== Ovis aries JEQ12_013547 (Endoplasmic reticulum chaperone BIP) [A0A6P3EAN0] ==

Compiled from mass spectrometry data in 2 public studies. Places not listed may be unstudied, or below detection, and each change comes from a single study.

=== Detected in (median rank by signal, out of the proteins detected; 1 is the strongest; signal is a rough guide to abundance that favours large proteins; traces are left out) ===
* lymphatic muscle cells	no. 29 of 770 (1 study)

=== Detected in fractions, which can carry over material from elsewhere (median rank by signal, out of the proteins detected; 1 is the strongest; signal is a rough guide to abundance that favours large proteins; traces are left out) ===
* amniotic epithelial cells, culture medium	no. 130 of 2400 (1 study)
* amniotic epithelial cells, microvesicle-depleted culture medium	no. 170 of 2100 (1 study)